Canis lupus MFGE8, Milk fat globule EGF and factor V/VIII domain containing

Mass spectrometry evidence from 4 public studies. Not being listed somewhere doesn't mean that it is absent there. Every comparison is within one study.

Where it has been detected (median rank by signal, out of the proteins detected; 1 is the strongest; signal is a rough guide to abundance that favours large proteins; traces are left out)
• mammary tumor [#81 of 2000 (1 study)]
• cerebrospinal fluid [#290 of 1000 (1 study)]
• endothelial colony-forming cells [#2500 of 7200 (1 study)]

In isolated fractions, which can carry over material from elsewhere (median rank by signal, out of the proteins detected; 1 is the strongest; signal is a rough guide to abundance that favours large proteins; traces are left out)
• cerebrospinal fluid, extracellular vesicles [#18 of 670 (2 studies, 12 to 23)]
• cerebrospinal fluid, SEC fraction 4 [#24 of 1100 (1 study)]
• cerebrospinal fluid, SEC fraction 5 [#66 of 1200 (1 study)]
• cerebrospinal fluid, depleted of abundant proteins [#320 of 1100 (1 study)]

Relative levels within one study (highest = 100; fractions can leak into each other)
• fractions of cerebrospinal fluid: SEC fraction 4 100, extracellular vesicles 67, SEC fraction 5 23, whole 2, down to depleted of abundant proteins 1

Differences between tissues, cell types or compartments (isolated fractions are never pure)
• SEC fraction 3 (EV-enriched) vs intact CSF — pooled cerebrospinal fluid from dogs — 35× higher (n=3)
• SEC fraction 3 vs SEC fraction 5 — pooled cerebrospinal fluid from dogs — 2.6× higher (n=3)